## Escherichia coli caiD Carnitinyl-CoA dehydratase

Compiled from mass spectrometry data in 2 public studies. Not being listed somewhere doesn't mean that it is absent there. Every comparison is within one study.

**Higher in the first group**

• human serum vs RPMI medium, 2 h — Escherichia coli clinical strain MS14384 cells — 2.6-fold (n=6)

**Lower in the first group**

• nitroxoline-resistant mutant M7 vs wild type — Escherichia coli ATCC 25922 grown to early stationary phase in Mueller-Hinton broth — 5.7-fold (n=4)
• nitroxoline-resistant mutant M10 vs wild type — Escherichia coli ATCC 25922 grown to early stationary phase in Mueller-Hinton broth — 2.7-fold (n=4)